## Arabidopsis thaliana GSTF8 (Glutathione S-transferase F8, chloroplastic) [Q96266]

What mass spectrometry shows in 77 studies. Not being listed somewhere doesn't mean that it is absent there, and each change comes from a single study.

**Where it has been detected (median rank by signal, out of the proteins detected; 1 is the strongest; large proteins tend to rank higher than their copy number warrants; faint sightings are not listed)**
- root  no. 47 of 4800 (7 studies, 13 to 430)
- seedling (Arabidopsis thaliana with Actinacidiphila cocklensis)  no. 81 of 2400 (1 study)
- seedling (Arabidopsis thaliana with Actinacidiphila bryophytorum)  no. 83 of 2400 (1 study)
- seedling  no. 160 of 3800 (20 studies, middle half 110 to 270)
- whole plant  no. 180 of 4600 (5 studies, 88 to 250)
- leaf epidermis (Arabidopsis thaliana with Fusarium graminearum)  no. 190 of 3600 (1 study)
- leaf trichomes  no. 100 of 940 (1 study)
- leaf epidermis  no. 260 of 3700 (1 study)
- leaf  no. 220 of 2300 (16 studies, middle half 140 to 280)
- shoot  no. 360 of 4100 (6 studies, 180 to 830)
- rosette  no. 530 of 2500 (5 studies, 300 to 700)
- cell suspension culture  no. 1100 of 4800 (1 study)
- cultured cells  no. 1300 of 3500 (3 studies, 1100 to 1600)
- seed  no. 2500 of 7800 (1 study)
- dry seed  no. 1600 of 2800 (1 study)

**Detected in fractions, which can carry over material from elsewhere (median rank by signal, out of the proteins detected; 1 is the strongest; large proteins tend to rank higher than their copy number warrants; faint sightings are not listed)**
- leaf, Golgi apparatus  no. 71 of 730 (1 study)
- cotyledon, soluble fraction  no. 120 of 1800 (1 study)
- leaf nuclei, nuclear extract  no. 120 of 1600 (1 study)
- leaf, membranes  no. 200 of 2600 (1 study)
- leaf, apoplastic fluid  no. 160 of 1300 (1 study)
- pollen, mitochondria  no. 140 of 880 (1 study)
- root, plasma membrane  no. 340 of 4800 (1 study)
- leaf apoplast, apoplastic fluid (Arabidopsis thaliana with Albugo laibachii)  no. 220 of 2000 (1 study)
- hypocotyl, cytosol  no. 330 of 2900 (1 study)
- cell suspension culture, soluble fraction  no. 730 of 6000 (1 study)
- leaf apoplast, apoplastic fluid (Arabidopsis thaliana with Albugo candida)  no. 470 of 2000 (1 study)
- cultured cells, clathrin-coated vesicles  no. 670 of 3400 (1 study)

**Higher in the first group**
- rosette leaves of Arabidopsis thaliana Col-0 plants; combined high light and chilling stress (72 h) vs control conditions, in Col-0: 1.7x (n=3)
- leaves of Arabidopsis thaliana plants; hypk-3 mutant vs wild type: 1.8x (n=3)
- leaves of 28-day-old Arabidopsis thaliana plants; pNHP1 line vs wild type: 2.1x (n=3)
- leaves of 28-day-old Arabidopsis thaliana plants; pNHP2 line vs wild type: 2.2x (n=3)
- apoplastic cell wall-associated proteins extracted with CaCl2 from rosettes of Arabidopsis thaliana accession Col-0; cold acclimation vs non-acclimated: 4.8x (n=4)
- seeds of Arabidopsis thaliana Col-0; 48 h vs 26 h after imbibition: 23x (n=3)
- seeds of Arabidopsis thaliana Col-0; 72 h vs 48 h after imbibition: 2.4x (n=3)
- Arabidopsis thaliana Col-0 plants; carbon starvation vs control with carbon: 1.5x (n=4)
- Arabidopsis thaliana Col-0 plants; nitrogen starvation vs control with nitrogen: 1.8x (n=4)
- Arabidopsis thaliana plants; nitrogen starvation vs control with nitrogen, in atg5 knockout: 1.7x (n=4)
- Arabidopsis thaliana plants; nitrogen starvation vs control with nitrogen, in atg7 knockout: 1.8x (n=4); this study has 2 more such comparisons

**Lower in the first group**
- roots of Arabidopsis thaliana seedlings; G. diazotrophicus PAL5 volatiles (21 days) vs no volatiles: 2.1x (n=3)

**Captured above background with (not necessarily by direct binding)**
- anti-GFP pull-downs from nuclear extracts of induced inflorescences of Arabidopsis thaliana pSPL:SPL-GFP pAP1:AP1-GR ap1 cal plants at 9 days after induction vs nuclear extracts of induced inflorescences of Arabidopsis thaliana pSPL:SPL-GFP pAP1:AP1-GR ap1 cal plants at 9 days after induction; SPL-GFP anti-GFP pull-down vs input: 3.8x (n=4)
- anti-GFP pull-downs from leaves of adult Arabidopsis thaliana plants inoculated with Pseudomonas syringae pv. tomato DC3000 hrcC-; YFP-RH3 pull-down vs untransformed control, Pst DC3000 hrcC- inoculated: 3.6x (n=3)
- anti-GFP pull-downs from leaves of adult Arabidopsis thaliana plants inoculated with Pseudomonas syringae pv. tomato DC3000 (HopZ1a); YFP-RH3 pull-down vs untransformed control, Pst DC3000 (HopZ1a) inoculated: 3.7x (n=3)
- streptavidin pull-downs from biotin-treated 7-day-old Arabidopsis thaliana seedlings; GBPL3-TurboID-3HA pull-down vs wild-type control pull-down: 2.2x (n=2)
- anti-GFP pull-downs from three-week-old Arabidopsis thaliana plants; SWP73A-YFP pull-down vs YFP-only control: 3.4x (n=6)
- anti-GFP pull-downs from three-week-old Arabidopsis thaliana plants; SWP73B-YFP pull-down vs YFP-only control: 3.2x (n=6)

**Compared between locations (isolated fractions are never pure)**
- Arabidopsis thaliana; purified trichomes vs trichome-depleted leaf: 3.1x lower (n=4)

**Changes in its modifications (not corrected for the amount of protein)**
- K163 ubiquitination (K-ε-GG) (Q96266): 10-day-old Arabidopsis thaliana seedlings; dexamethasone (10 µM, 6 h, VND7 induction) vs mock, in VND7-VP16-GR line: 2x lower (n=4)